## Paracoccidioides brasiliensis PADG_01486, Gluconate 5-dehydrogenase [C1G3H0]

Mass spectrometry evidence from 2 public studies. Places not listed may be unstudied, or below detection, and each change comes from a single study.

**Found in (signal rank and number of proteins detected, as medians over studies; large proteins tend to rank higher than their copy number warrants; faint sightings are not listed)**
• yeast cells	no. 320 of 1200 (1 study)
• cultured cells	no. 570 of 1800 (1 study)

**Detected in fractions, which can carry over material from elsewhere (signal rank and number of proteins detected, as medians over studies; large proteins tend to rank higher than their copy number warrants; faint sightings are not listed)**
• cultured cells, extracellular vesicles	no. 160 of 660 (1 study)